GFER (Sulfhydryl oxidase), Equus caballus

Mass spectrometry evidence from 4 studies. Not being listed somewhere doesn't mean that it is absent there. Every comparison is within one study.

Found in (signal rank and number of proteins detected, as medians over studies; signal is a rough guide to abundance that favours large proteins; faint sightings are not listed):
- superficial digital flexor tendon — no. 1500 of 4600 (1 study)
- right atrium — no. 1300 of 3000 (1 study)
- left atrium — no. 1300 of 3100 (3 studies, 710 to 2700)
- common digital extensor tendon — no. 1600 of 3800 (1 study)
- deep digital flexor tendon — no. 1900 of 3900 (1 study)
- left ventricle — no. 1900 of 3600 (2 studies, 1000 to 2800)
- right ventricle — no. 3100 of 4600 (1 study)